# Progesterone

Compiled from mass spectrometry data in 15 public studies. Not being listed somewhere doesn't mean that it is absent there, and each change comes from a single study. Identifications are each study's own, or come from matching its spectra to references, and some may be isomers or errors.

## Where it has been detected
- blood plasma (Mus musculus)  3 studies
- blood serum (Mus musculus)  2 studies
- adrenal gland (Rattus norvegicus)  2 studies
- blood plasma (Rattus norvegicus)  2 studies
- skin (Homo sapiens)  1 study
- BeWo cells (Homo sapiens)  1 study
- pancreatic cyst fluid (Homo sapiens)  1 study
- blood plasma (Homo sapiens)  1 study
- bone marrow (Mus musculus)  1 study
- placenta (Mus musculus)  1 study
- liver (Rattus norvegicus)  1 study
- placenta (Rattus norvegicus)  1 study
- fetal liver (Rattus norvegicus)  1 study
- fetal brain (Rattus norvegicus)  1 study
- ovary (Rattus norvegicus)  1 study

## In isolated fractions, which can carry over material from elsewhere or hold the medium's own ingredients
- BeWo cells, culture medium (Homo sapiens)  1 study

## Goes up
- blood plasma of women with breast cancer vs blood plasma of women; stage 1 breast cancer vs healthy controls: 1.7× (n=19)